Homo sapiens NPNT – Nephronectin [Q6UXI9]

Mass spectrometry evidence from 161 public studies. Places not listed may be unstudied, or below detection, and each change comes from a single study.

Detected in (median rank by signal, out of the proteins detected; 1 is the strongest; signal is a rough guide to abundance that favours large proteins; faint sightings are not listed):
* glomerulus — #130 of 1600 (6 studies, 110 to 570)
* breast milk — #110 of 460 (1 study)
* lung fibroblasts on scaffold — #110 of 390 (1 study)
* alveolar type 2 epithelial cells — #310 of 2600 (1 study)
* glomeruli — #170 of 790 (5 studies, 94 to 250)
* thyroid gland — #640 of 4100 (2 studies, 550 to 720)
* thoracic aorta — #820 of 6800 (1 study)
* blood serum — #360 of 1300 (1 study)
* kidney tubules — #740 of 5000 (1 study)
* thyroid — #560 of 1900 (3 studies, 410 to 1500)
* sperm — #810 of 4000 (7 studies, 510 to 1500)
* semen — #470 of 1300 (2 studies, 250 to 680)
* gastric tumor stroma — #570 of 1500 (1 study)
* retinal pigment epithelium — #1200 of 7100 (1 study)
* craniopharyngioma — #900 of 3600 (1 study)
* occipital artery — #1000 of 4200 (1 study)
* temporal artery — #1000 of 4200 (1 study)
* choroid plexus organoids — #1300 of 6300 (1 study)
* coronary artery — #530 of 880 (1 study)
* urine — #880 of 2400 (2 studies, 770 to 1000)
* fibroblastic foci — #960 of 2700 (1 study)
* kidney tubulointerstitium — #1600 of 6800 (1 study)
* alveoli — #780 of 1400 (1 study)
* meninges — #1100 of 2800 (2 studies, 610 to 1700)
* prostate cancer organoids — #1900 of 7100 (1 study)
* NCI-H660 cells — #2200 of 9500 (1 study)
* lung airway cells — #910 of 1500 (1 study)
* pancreatic stroma — #1800 of 5300 (1 study)
* pancreatic neuroendocrine neoplasm — #2000 of 7000 (1 study)
* cardiac microtissues — #1300 of 2800 (1 study)
* tear fluid — #1100 of 2100 (4 studies, 820 to 1900)
* olfactory mucosa — #1500 of 3300 (1 study)
* pancreas — #2100 of 6200 (3 studies, 1600 to 3200)
* lung tumor — #2000 of 5300 (2 studies, 1700 to 2300)
* AsPC-1 cells — #2300 of 6700 (1 study)
* lung — #1600 of 3100 (7 studies, 980 to 3300)
* kidney organoids — #1800 of 3800 (2 studies)
* prostate — #1500 of 2500 (2 studies, 1300 to 1600)
* kidney — #2200 of 5200 (2 studies, 1800 to 2500)
* iris — #1600 of 2800 (1 study)
* ovary — #1500 of 2300 (1 study)
* iPSC-derived retinal pigment epithelium — #2800 of 7600 (1 study)
* cardiac organoids — #2400 of 5200 (2 studies, 2100 to 2700)
* heart — #1800 of 2800 (1 study)
* exocrine pancreas parenchyma — #2600 of 5900 (1 study)
* femoral artery — #2100 of 3600 (1 study)
* iPSC-derived cardioids — #2300 of 4600 (1 study)
* MCF-7 cells — #2700 of 5900 (5 studies, 1700 to 4600)
* intestinal organoid monolayers (Homo sapiens with microbial community) — #2800 of 6300 (1 study)
* carotid atherosclerotic plaque — #2300 of 4400 (1 study)
* cortical organoids — #2900 of 6100 (1 study)
* Merkel cell carcinoma xenograft tumor (Homo sapiens with Mus musculus) — #3900 of 11000 (1 study)
* iPSC-derived cardiomyocytes — #3000 of 6300 (4 studies, 1800 to 3500)
* D283 Med cells — #3800 of 9600 (1 study)
* ACHN cells — #2300 of 3400 (1 study)
* pancreatic tumor — #3700 of 8200 (2 studies, 2900 to 4500)
* exocrine pancreas — #3400 of 6700 (1 study)
* LS1034 cells — #3800 of 7900 (1 study)
* tumor — #3600 of 6200 (1 study)
* colorectal cancer organoids — #3700 of 6400 (1 study)
* DLD-1 cells — #3200 of 4600 (1 study)
* jejunal mucosa — #3800 of 6400 (1 study)
* GP2d cells — #4000 of 6700 (1 study)
* TT cells — #4400 of 8100 (1 study)
* pancreatic islets — #4200 of 6900 (1 study)
* QBI-293 cells — #4300 of 7000 (1 study)
* esophagus — #4200 of 6000 (1 study)
* colon organoids — #4700 of 7500 (1 study)
* HT-29 cells — #4800 of 8000 (2 studies, 4000 to 5600)
* colorectal tumor — #5800 of 10000 (1 study)
* Calu-3 cells — #5000 of 7400 (2 studies, 4900 to 5000)
* JJN-3 cells — #5300 of 8400 (1 study)
* ovarian tumor — #5100 of 7300 (1 study)
* lentoid bodies — #5800 of 8700 (1 study)

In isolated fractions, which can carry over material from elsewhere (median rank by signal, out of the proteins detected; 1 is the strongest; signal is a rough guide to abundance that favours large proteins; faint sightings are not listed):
* lung, extracellular matrix — #35 of 320 (1 study)
* LS1034 cells, culture medium — #160 of 5700 (1 study)
* glomerulus, extracellular matrix-enriched fraction — #71 of 1100 (1 study)
* AsPC-1 cells, culture medium — #83 of 1300 (1 study)
* lung scaffold, decellularized extracellular matrix — #66 of 480 (1 study)
* MCF-7 cells, extracellular vesicles — #160 of 1500 (2 studies, 76 to 230)
* seminal plasma, extracellular vesicles — #280 of 2200 (1 study)
* colorectal cancer organoids, culture medium — #370 of 3700 (1 study)
* blood plasma, depleted of abundant proteins — #360 of 3500 (2 studies, 340 to 380)
* kidney tubulointerstitium, extracellular matrix-enriched fraction — #240 of 1500 (1 study)
* LoVo cells, culture medium — #320 of 2100 (1 study)
* T24 cells, extracellular matrix — #210 of 880 (1 study)
* lung, insoluble fraction — #260 of 1400 (1 study)
* NCI-H358 cells in decellularized lung scaffold, extracellular matrix extract (Homo sapiens with Rattus norvegicus) — #400 of 3000 (1 study)
* aorta, heparin cation exchange peak — #330 of 1900 (1 study)
* COLO 205 cells, extracellular vesicles — #370 of 2100 (1 study)
* DiFi cells, extracellular nanoparticles — #290 of 1300 (1 study)
* myotubes, culture medium — #410 of 2500 (1 study)
* keratinocytes, integrin adhesion complexes — #340 of 1500 (1 study)
* aorta, anion exchange late peak — #420 of 1700 (1 study)
* brain microvessels, microvessels — #440 of 1600 (1 study)
* LoVo cells, extracellular vesicles — #500 of 2000 (1 study)
* Caco-2 cells, culture medium — #610 of 2200 (1 study)
* KM12L4a cells, culture medium — #730 of 2700 (1 study)
* cerebral cortex, microvessels — #1400 of 6100 (1 study)

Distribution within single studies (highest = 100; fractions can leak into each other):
* upper aerodigestive tract cancer cell lines 100, large intestine cancer cell lines 80, stomach cancer cell lines 55, esophagus cancer cell lines 43, down to pleura cancer cell lines 15
* HCC1569 cells 100, BT-549 cells 12, HCC70 cells 10, HCC1954 cells 10, down to SK-BR-3 cells 7
* TT cells 100, COR-L24 cells 37
* AsPC-1 cells 100, PANC-1 cells 10
* gastric tumor stroma 100, gastric tumor tissue immune cells 14
* fractions of DiFi cells: non-vesicular fraction 100, heavy extracellular vesicles 8
* fractions of aorta: heparin cation exchange peak 100, anion exchange late peak 51, whole extract 26

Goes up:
* 22Rv1 prostate cancer cells vs benign RWPE-1 cells, both in MEM — human 22Rv1 prostate cancer cells vs human RWPE-1 benign prostate epithelial cells — 2.7x (n=3)
* triple-negative breast tumor vs matched adjacent non-tumor tissue — surgically resected breast tissue from patients with triple-negative breast cancer — 1.9x (n=9)
* alpha variant SARS-CoV-2 (7 days) vs not infected — human Calu-3 lung adenocarcinoma cells — 1.3x (n=3)
* cortical organoids (IDMA medium) vs undifferentiated iPSCs — 10-week cortical organoids differentiated from human induced pluripotent stem cells vs human induced pluripotent stem cells (UCLiOO017-A-1 line) — quantified only in IDMA organoid (n=3)
* cortical organoids (BrainPhys medium) vs undifferentiated iPSCs — 10-week cortical organoids differentiated from human induced pluripotent stem cells vs human induced pluripotent stem cells (UCLiOO017-A-1 line) — quantified only in BrainPhys organoid (n=3)
* HSV-1 infection 36 h vs 0 h — human gingival fibroblasts cultured in vitro — quantified only in 36 h (n=3)
* HSV-1 infection 48 h vs 0 h — human gingival fibroblasts cultured in vitro — quantified only in 48 h (n=3)
* HSV-1 infection 72 h vs 0 h — human gingival fibroblasts cultured in vitro — quantified only in 72 h (n=3)
* 25 µM mitragynine (24 h) vs DMSO vehicle — human HT-29 colorectal adenocarcinoma cells — 2.2x (n=5)
* 50 µM mitragynine (24 h) vs DMSO vehicle — human HT-29 colorectal adenocarcinoma cells — 2.6x (n=5)
* 10 mM FAC vs untreated — human Huh7 hepatoma cells — 2.5x (n=4)
* 1 mM FAC with copper vs untreated — human Huh7 hepatoma cells — 1.5x (n=4)
* 10 mM FAC with copper vs untreated — human Huh7 hepatoma cells — 3.3x (n=4)
* induced hepatocytes vs iPSCs, both control — induced hepatocytes differentiated from human iPSCs in culture vs human induced pluripotent stem cells — quantified only in iHep control (n=5)
* day 60 vs day 5 of maturation, wild type — human iPSC-derived cardiomyocytes — quantified only in WT day 60 flat (n=3)
* day 60 vs day 5 of maturation, cTnC D65A mutant — human iPSC-derived cardiomyocytes — quantified only in D65A day 60 flat (n=3)
* day 7 of differentiation vs day 0 iPSCs — human Ff-I01 iPSCs differentiated into hepatocyte-like cells in 2D culture — 2x (n=3)
* day 9 of differentiation vs day 0 iPSCs — human Ff-I01 iPSCs differentiated into hepatocyte-like cells in 2D culture — 5.1x (n=3)
* day 11 of differentiation vs day 0 iPSCs — human Ff-I01 iPSCs differentiated into hepatocyte-like cells in 2D culture — 35x (n=3)
* day 13 of differentiation vs day 0 iPSCs — human Ff-I01 iPSCs differentiated into hepatocyte-like cells in 2D culture — 59x (n=3); this study has 2 more such comparisons
* basal-out suspension culture vs Matrigel culture, both in differentiation medium for 6 days — human jejunal enteroids derived from adult stem cells — 3.1x (n=4)
* apical-out suspension culture vs Matrigel culture, both in differentiation medium for 6 days — human jejunal enteroids derived from adult stem cells — 39x (n=4)
* day 18 vs day 14 of differentiation — iPSC-derived human kidney organoids, cellular fraction — quantified only in day 18 (n=3)
* tamoxifen-resistant (TAMR) vs parental, both serum-starved and unstimulated — human MCF7 breast cancer cells — 2.9x (n=3)
* long-term estrogen-deprived (LTED) cells in their own estrogen-free medium vs parental cells in normal medium — human MCF7 breast cancer cells — quantified only in LTED (n=3)
* tamoxifen-resistant (TAMR) cells with 4-hydroxytamoxifen vs parental cells in normal medium — human MCF7 breast cancer cells — quantified only in TAMR (n=3)
* long-term estrogen deprivation vs parental regular medium — human MCF7 breast cancer cells — 5.2x (n=3)
* IGF1 supplementation vs none, day 3 of differentiation — primary human myotubes differentiated in culture from skeletal muscle myoblasts in serum-free medium — 4.9x (n=4)
* day 10 vs day 1 of differentiation, without IGF1 — primary human myotubes differentiated in culture from skeletal muscle myoblasts in serum-free medium — 13x (n=4)
* KSFM vs MEM culture medium in RWPE-1 cells — human RWPE-1 benign prostate epithelial cells — 1.5x (n=3)
* hypoxia vs normoxia, both at pH 6.4 — human SW1222 colorectal cancer cells — 1.9x (n=3)
* acidic pH 6.4 vs pH 7.4, both in hypoxia — human SW1222 colorectal cancer cells — 1.6x (n=3)
* 2% DMSO vs N2B27 medium without DMSO — human naive pluripotent stem cells differentiated in 2D culture toward trophectoderm — 2.2x
* reconditioning with whole blood vs decellularized — tissue-engineered human veins — 1.4x (n=15)

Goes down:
* adrenocortical tumour vs normal adrenal tissue — adrenal gland tissue from children — 3.1x (n=32)
* SARS-CoV-2 infection (24 h) vs mock — human Calu-3 cells — 1.7x (n=3)
* development group (neonates and infants) vs children and adults — brain microvessels isolated from post-mortem human cortex — 3.5x (n=10)
* colorectal cancer vs adenoma — colorectal carcinoma tissue vs colorectal adenoma tissue — 2x (n=30)
* 3D bioreactor vs 2D plate culture, exomeres — conditioned medium of human DiFi colorectal cancer cells — 7.8x (n=3)
* 3D bioreactor vs 2D plate culture, supermeres — conditioned medium of human DiFi colorectal cancer cells — 3.4x (n=3)
* BI03058451 (1 µM, 24 h) vs DMSO — human HEK293 cells — 1.8x (n=3)
* cycloheximide (100 µg/ml, 24 h) vs DMSO — human HEK293 cells — 2x (n=3)
* CC-885 (1 µM, 24 h) vs DMSO — human HEK293 cells — 1.9x (n=3)
* hypoxia (1% O2, 1 week) vs normoxia (21% O2) — human HEK293 wild-type cells — 1.9x (n=3)
* acetaminophen plus interleukin-6 vs interleukin-6 alone — human HepG2 hepatoma cells — 1.5x (n=3)
* diclofenac plus interleukin-6 vs interleukin-6 alone — human HepG2 hepatoma cells — 2.1x (n=3)
* diclofenac vs DMSO vehicle — human HepG2 hepatoma cells — 1.6x (n=3)
* LNCaP prostate cancer cells vs benign RWPE-1 cells, both in MEM — human LNCaP prostate cancer cells vs human RWPE-1 benign prostate epithelial cells — quantified only in RWPE-1 MEM (n=3)
* idiopathic pulmonary fibrosis vs control — lung tissue biopsies from adult patients — 1.9x (n=11)
* lung tumor vs normal tumor-adjacent tissue — lung tissue of non-small cell lung cancer patients — 3.3x (n=25)
* fibrotic honeycomb airways vs non-fibrotic control airways — airway cells laser-microdissected from human lung tissue sections — quantified only in Non-fibrotic (n=6)
* FGF2 (24 h) vs control — human MCF-7 breast cancer cells — 2.3x (n=3)
* FGF4 (24 h) vs control — human MCF-7 breast cancer cells — 1.9x (n=3)
* STARD7 shRNA knockdown vs control shRNA — human MCF7 breast cancer cells — 2.5x (n=3)
* formalin-fixed paraffin-embedded vs fresh frozen preservation — WHO grade I meningioma tumour tissue from patients — 3.6x (n=8)
* PC3 prostate cancer cells vs benign RWPE-1 cells, both in MEM — human PC3 prostate cancer cells vs human RWPE-1 benign prostate epithelial cells — quantified only in RWPE-1 MEM (n=3)
* 12 h after enzymatic dissociation vs undissociated monolayer — human induced pluripotent stem cell-derived retinal pigment epithelium monolayers — 4.9x (n=3)
* 48 h after enzymatic dissociation vs undissociated monolayer — human induced pluripotent stem cell-derived retinal pigment epithelium monolayers — 5x (n=3)
* fibroid vs myometrium — uterine fibroid tissue from women undergoing surgery vs uterine myometrium tissue from women undergoing surgery for uterine fibroids — 1.5x (n=39)

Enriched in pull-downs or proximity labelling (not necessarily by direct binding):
* furan-biotin BF with NBS oxidation vs DMSO only — avidin pull-downs from cultured human epithelial cells surface-labelled on ice — quantified only in BF + NBS (n=3)

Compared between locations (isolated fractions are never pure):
* heparin cation exchange peak vs protein extract — guanidine-HCl extracts of thoracic aortic aneurysm tissue from patients — 3.7x higher (n=4)
* non-vesicular fraction vs small EVs — conditioned medium of human DiFi colorectal cancer cells grown in a 3D hollow-fiber bioreactor — quantified only in Non-vesicular (n=4)
* epithelium overlying fibroblastic foci vs IPF alveoli — laser-capture microdissected formalin-fixed lung tissue from humans — 5.2x lower (n=11)